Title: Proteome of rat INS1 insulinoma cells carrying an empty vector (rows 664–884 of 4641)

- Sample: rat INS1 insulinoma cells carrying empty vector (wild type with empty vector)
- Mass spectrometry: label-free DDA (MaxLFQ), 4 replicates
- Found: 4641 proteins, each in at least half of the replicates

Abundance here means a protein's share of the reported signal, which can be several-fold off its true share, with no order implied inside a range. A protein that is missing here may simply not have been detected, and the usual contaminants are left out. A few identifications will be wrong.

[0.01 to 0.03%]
Abcd3 (ATP-binding cassette sub-family D member 3); Abce1 (ATP binding cassette subfamily E member 1); Abcf1 (ATP-binding cassette sub-family F member 1); Acadl (Long-chain specific acyl-CoA dehydrogenase, mitochondrial); Acat2 (Acetyl-CoA acetyltransferase, cytosolic); Acin1 (Apoptotic chromatin condensation inducer in the nucleus); Actr1a (Alpha-centractin); Actr2 (Actin-related protein 2); Adk (Adenosine kinase); Adsl (Adenylosuccinate lyase).
Adss (Adenylosuccinate synthetase isozyme 2); Afg3l2 (AFG3 like matrix AAA peptidase subunit 2); Ahsa1 (Activator of 90 kDa heat shock protein ATPase homolog 1); Aldh3a2 (Aldehyde dehydrogenase family 3 member A2); Alg2 (Alpha-1,3/1,6-mannosyltransferase ALG2); Anp32a (Acidic leucine-rich nuclear phosphoprotein 32 family member A); Anxa11 (Annexin); Anxa5 (Annexin A5); Ap1b1 (AP-1 complex subunit beta-1); Ap2a1 (AP-2 complex subunit alpha).
Arfip1 (Arfaptin-1); Atp5me (ATP synthase F(0) complex subunit e, mitochondrial); Atp5mg (ATP synthase F(0) complex subunit g, mitochondrial); Atp5pf (ATP synthase peripheral stalk subunit F6, mitochondrial); Atp6v0d1 (V-type proton ATPase subunit); Atxn2l (Atxn2l protein); Bcap31; Bdh1 (D-beta-hydroxybutyrate dehydrogenase, mitochondrial); Bin1 (Myc box-dependent-interacting protein 1); Blmh (Bleomycin hydrolase).
Blvrb; Btf3 (Transcription factor BTF3); Bub3 (BUB3 mitotic checkpoint protein); Cbx1 (Chromobox 1); Cd63 (CD63 antigen); Cdh1 (Cadherin-1); Ciapin1 (Anamorsin); Clint1 (Enthoprotin); Coro1b (Coronin-1B); Cotl1 (Coactosin-like protein).
Cox5b (Cytochrome c oxidase subunit 5B, mitochondrial); Cox6a1 (Cytochrome c oxidase subunit 6A1, mitochondrial); Cox7a2 (Cytochrome c oxidase subunit 7A2, mitochondrial); Cplx2 (Complexin-2); Ctnnb1 (Catenin beta-1); Ctsd (Cathepsin D); Ddx46 (Probable ATP-dependent RNA helicase DDX46); Dek (Protein DEK); Dnm2 (dynamin GTPase); Dnmt1 (DNA (cytosine-5)-methyltransferase 1).
Dpp7 (Dipeptidyl peptidase 2); Dpysl5 (Dihydropyrimidinase-related protein 5); Ehd1 (EH domain-containing protein 1); Eif1 (Eukaryotic translation initiation factor 1); Eif2a (Eukaryotic translation initiation factor 2A); Eif2s2; Eif3d (Eukaryotic translation initiation factor 3 subunit D); Eif3l (Eukaryotic translation initiation factor 3 subunit L); Eif5b (Eukaryotic translation initiation factor 5B); Eif6 (Eukaryotic translation initiation factor 6).
Elob (Elongin-B); Enah (Protein enabled homolog); Eno2 (Gamma-enolase); Epm2aip1 (EPM2A interacting protein 1); Erh (Enhancer of rudimentary homolog); Ewsr1 (RNA-binding protein EWS); Farsb (Phenylalanine--tRNA ligase beta subunit); Fau (Small ribosomal subunit protein eS30); Fhdc1 (FH2 domain-containing protein 1); Fis1 (Mitochondrial fission 1 protein).
Fkbp2 (Peptidyl-prolyl cis-trans isomerase); Fkbp3 (Peptidyl-prolyl cis-trans isomerase); Fsd1l (Fibronectin type III and SPRY domain containing 1-like); Fubp3 (Far upstream element binding protein 3); Fxr2 (Fxr2 protein); G6pc; Gart (Trifunctional purine biosynthetic protein adenosine-3); Gdap1l1 (Ganglioside-induced differentiation-associated protein 1-like 1); Get3 (ATPase Get3); Gfm1 (Elongation factor G, mitochondrial).
Gfpt1 (Glutamine--fructose-6-phosphate aminotransferase [isomerizing] 1); Ggh (Gamma-glutamyl hydrolase); Glg1 (Golgi apparatus protein 1); Glod4 (Glyoxalase domain-containing protein 4); Gnas (Guanine nucleotide-binding protein G(s) subunit alpha isoforms short); Got1 (Aspartate aminotransferase, cytoplasmic); Grb2 (Growth factor receptor-bound protein 2); Gsr (glutathione-disulfide reductase); Gss (Glutathione synthetase); Gstz1 (Maleylacetoacetate isomerase).
H2afx (Histone H2A); Hdac1 (Histone deacetylase 1); Hdac6 (Protein deacetylase HDAC6); Hip1 (Huntingtin interacting protein 1); Hip1r (Huntingtin interacting protein 1 related); Hmgcs1 (Hydroxymethylglutaryl-CoA synthase, cytoplasmic); Hmgn5 (High mobility group nucleosome-binding domain-containing protein 5); Hnrnpdl (Heterogeneous nuclear ribonucleoprotein D-like); Hnrnpr (Heterogeneous nuclear ribonucleoprotein Q); Itpa (Inosine triphosphate pyrophosphatase).
Klc2 (Kinesin light chain); Lima1 (LIM domain and actin-binding protein 1); Lmnb2 (Lamin B2); Lrrc47 (Leucine rich repeat containing 47); Lta4h (Leukotriene A-4 hydrolase); Luc7l2 (RNA-binding protein Luc7-like); Magohb (Mago homolog B, exon junction complex subunit); Man2b1 (Alpha-mannosidase); Maob (Amine oxidase [flavin-containing] B); Map2k1 (Dual specificity mitogen-activated protein kinase kinase 1).
Mapk1 (Mitogen-activated protein kinase 1); Mat2a (S-adenosylmethionine synthase isoform type-2); Mtch2 (Mitochondrial carrier 2); Mthfd1l (Monofunctional C1-tetrahydrofolate synthase, mitochondrial); Mtpn (Myotrophin); Myl12b (Myosin regulatory light chain 12B); Myo1b (Unconventional myosin-Ib); Myo1d (Unconventional myosin-Id); Ndrg1 (Protein NDRG1); Ndrg3 (Protein NDRG3).
Ndufs2 (NADH dehydrogenase [ubiquinone] iron-sulfur protein 2, mitochondrial); Ndufs3 (NADH dehydrogenase [ubiquinone] iron-sulfur protein 3, mitochondrial); Nploc4 (Nuclear protein localization protein 4 homolog); Nsf (Vesicle-fusing ATPase); Nt5c2 (Cytosolic purine 5'-nucleotidase); Nup205 (Nucleoporin 205); Nup93 (Nuclear pore complex protein Nup93); Nutf2 (Nuclear transport factor 2); Oat (Ornithine aminotransferase, mitochondrial); Otub1 (Ubiquitin thioesterase OTUB1).
Pabpc4 (Polyadenylate-binding protein); Pacc1 (Proton-activated chloride channel); Pcsk2 (Neuroendocrine convertase 2); Pdcd11 (Protein RRP5 homolog); Pds5b (Sister chromatid cohesion protein PDS5 homolog B); Pdxk (Pyridoxal kinase); Peg3 (Paternally-expressed gene 3 protein); Pfkl (ATP-dependent 6-phosphofructokinase, liver type); Pgls (6-phosphogluconolactonase); Picalm (Phosphatidylinositol-binding clathrin assembly protein).
Pin1 (Peptidyl-prolyl cis-trans isomerase); Pls3 (Plastin-3); Ppib (Peptidyl-prolyl cis-trans isomerase B); Ppm1g (Protein phosphatase 1G); Prmt1 (Protein arginine N-methyltransferase 1); Prpsap2 (Phosphoribosyl pyrophosphate synthase-associated protein 2); Psip1 (PC4 and SFRS1-interacting protein); Psmb2 (Proteasome subunit beta type-2); Psmb4 (Proteasome subunit beta type); Psmb6 (Proteasome subunit beta type-6).
Psmd4; Psmd5 (26S proteasome non-ATPase regulatory subunit 5); Psmd8 (26S proteasome non-ATPase regulatory subunit 8); Psmd9 (26S proteasome non-ATPase regulatory subunit 9); Rab10 (small monomeric GTPase); Rab1b (Ras-related protein Rab-1B); Rab3a (Ras-related protein Rab-3A); Rab5c (small monomeric GTPase); Rab6a (Ras-related protein Rab-6A); Raly (RCG37353, isoform CRA_b).
Rbm3 (RNA-binding protein 3); Rbm8a (RNA-binding protein 8A); Rbp1 (Retinol-binding protein 1); Rnh1 (Ribonuclease inhibitor); Rpl13a (Large ribosomal subunit protein uL13); Rpl30 (Large ribosomal subunit protein eL30); Rpl34 (Large ribosomal subunit protein eL34); Rpl35 (Large ribosomal subunit protein uL29); Rpl35a (Large ribosomal subunit protein eL33); Rpl36l7 (Large ribosomal subunit protein eL36).
Rpl38 (Large ribosomal subunit protein eL38); Rprd1b (Regulation of nuclear pre-mRNA domain-containing protein); Rps24 (Small ribosomal subunit protein eS24); Rtraf (RNA transcription, translation and transport factor protein); Ruvbl1 (RuvB-like 1); Ruvbl2 (RuvB-like helicase); Sar1a (small monomeric GTPase); Sarnp (SAP domain-containing ribonucleoprotein); Scg2 (Secretogranin-2); Sec24d (SEC24 homolog D, COPII coat complex component).
Sec31a (Protein transport protein Sec31A); Septin9 (Septin 9); Sf3a3 (Splicing factor 3a, subunit 3); Skp1 (S-phase kinase-associated protein 1); Slc25a10 (Mitochondrial dicarboxylate carrier); Slc3a2 (Amino acid transporter heavy chain SLC3A2); Smarca5; Smarcc2 (SWI/SNF related, matrix associated, actin dependent regulator of chromatin, subfamily c, member 2); Sncb (Beta-synuclein); Snrpa1 (Small nuclear ribonucleoprotein polypeptide A').
Snrpd1; Snu13 (NHP2-like protein 1); Snx2 (Sorting nexin-2); Snx5 (Sorting nexin-5); Sod2 (Superoxide dismutase [Mn], mitochondrial); Srsf7 (Serine/arginine-rich splicing factor 7); Ssrp1 (FACT complex subunit SSRP1); Stat3 (Signal transducer and activator of transcription 3); Stoml2 (Stomatin-like protein 2, mitochondrial); Suclg1 (Succinate--CoA ligase [ADP/GDP-forming] subunit alpha, mitochondrial).
Suclg2 (Succinyl-CoA ligase subunit beta); Sumo2 (Small ubiquitin-related modifier 2); Supt6h (Transcription elongation factor SPT6); Tcea1 (Transcription elongation factor A protein 1); Tnpo1 (Transportin-1); Tomm40 (Mitochondrial import receptor subunit TOM40 homolog); Tomm70 (Mitochondrial import receptor subunit TOM70); Tpd52l2 (Tumor protein D54); Tpp2 (Tripeptidyl-peptidase 2); Tubb3 (Tubulin beta-3 chain).
Twf1 (Twinfilin-1); Txndc5 (Thioredoxin domain-containing protein 5); Uba2 (SUMO-activating enzyme subunit 2); Ubap2 (Ubiquitin-associated protein 2); Ube2d3 (Ubiquitin-conjugating enzyme E2 D3); Ube2i (SUMO-conjugating enzyme UBC9); Ubr4 (E3 ubiquitin-protein ligase UBR4); Uso1 (General vesicular transport factor p115); Usp7 (Ubiquitin carboxyl-terminal hydrolase 7); Vdac3 (Non-selective voltage-gated ion channel VDAC3).
Xrn2 (5'-3' exoribonuclease).